**Hexanoic acid**

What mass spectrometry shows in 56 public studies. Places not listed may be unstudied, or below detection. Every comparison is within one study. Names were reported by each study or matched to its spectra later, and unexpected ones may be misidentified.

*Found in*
• feces (microbial community with Homo sapiens): 5 studies
• blood serum (Homo sapiens): 4 studies
• feces (Homo sapiens): 4 studies
• blood plasma (Mus musculus): 4 studies
• feces (Mus musculus): 4 studies
• liver (Mus musculus): 4 studies
• blood plasma (Homo sapiens): 3 studies
• blood serum (Mus musculus): 3 studies
• stool (Homo sapiens): 2 studies
• cecal contents (Mus musculus): 2 studies
• feces (Rattus norvegicus): 2 studies
• aortic endothelial cells (Bos taurus): 1 study
• whole animal (Caenorhabditis elegans): 1 study
• brain (Danio rerio): 1 study
• eye (Danio rerio): 1 study
• fin (Danio rerio): 1 study
• heart (Danio rerio): 1 study
• intestine (Danio rerio): 1 study
• liver (Danio rerio): 1 study
• muscle (Danio rerio): 1 study
• blood serum (Danio rerio): 1 study
• cultured cells (Fusobacterium nucleatum): 1 study
• pancreas (Homo sapiens): 1 study
• liver (Homo sapiens): 1 study
• colon (Homo sapiens): 1 study
• cerebrospinal fluid (Homo sapiens): 1 study
• MOLM-13 cells (Homo sapiens): 1 study
• cerebellum (Homo sapiens): 1 study
• inferior temporal gyrus (Homo sapiens): 1 study
• esophageal mucosa (Homo sapiens): 1 study
• HEK293T cells (Homo sapiens): 1 study
• clear cell renal cell carcinoma (Homo sapiens): 1 study
• kidney (Homo sapiens): 1 study
• blood plasma (Macaca mulatta): 1 study
• cecal contents (Mesocricetus auratus): 1 study
• gut (Mus musculus): 1 study
• intestine (Mus musculus): 1 study
• colon (Mus musculus): 1 study
• lung (Mus musculus): 1 study
• skeletal muscle (tibialis anterior) (Mus musculus): 1 study
• skeletal muscle (upper arm) (Mus musculus): 1 study
• cecum (Mus musculus): 1 study
• cecum (Mus musculus with microbial community): 1 study
• Fh1fl/fl cells (Mus musculus): 1 study
• Fh1-/- cells (Mus musculus): 1 study
• heart (Mus musculus): 1 study
• extraocular muscle (Mus musculus): 1 study
• quadriceps muscle (Mus musculus): 1 study
• 3T3-L1 cells (Mus musculus): 1 study
• CD8+ T cells (Mus musculus): 1 study
• cecal contents (microbial community with Mus musculus): 1 study

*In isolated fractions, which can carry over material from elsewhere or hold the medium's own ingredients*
• feces, extracellular vesicles (microbial community with Homo sapiens): 1 study

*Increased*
• cardiac puncture plasma of male C57BL/6J mice | high-fat diet vs chow diet | 2.1x (n=8)
• portal vein plasma of male C57BL/6J mice | high-fat diet vs chow diet | 3.8x (n=7)
• esophageal mucosa tissue from people | early-stage ESCC vs normal mucosa | 1.9x (n=16)

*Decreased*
• mouse 3T3-L1 cells | MDI differentiation day 4 vs undifferentiated | 3.4x (n=3)
• mouse 3T3-L1 cells | MDI differentiation day 8 vs undifferentiated | 3.7x (n=3)
• bronchoalveolar lavage fluid from patients with HIV-associated bacterial pneumonia | high vs low bacterial PFOR gene abundance | 1.5x (n=12)
• cecal content of C57BL/6 mice | cefoperazone treatment vs no antibiotic, both uninfected | 2.7x (n=3)
• cecal content of C57BL/6 mice | C. difficile VPI 10463 infection vs mock infection, both after cefoperazone | 2.7x (n=5)
• cecal contents of Syrian hamsters | 4 °C vs 22 °C ambient temperature for 7 days | 2.9x (n=10)
• human feces | psoriasis vs healthy controls | 2.7x (n=16)
• human stool samples | Crohn's disease vs non-IBD controls | 6.6x (n=56)
• intestine of adult mice | allogeneic bone marrow transplant vs naive | 4.3x (n=4)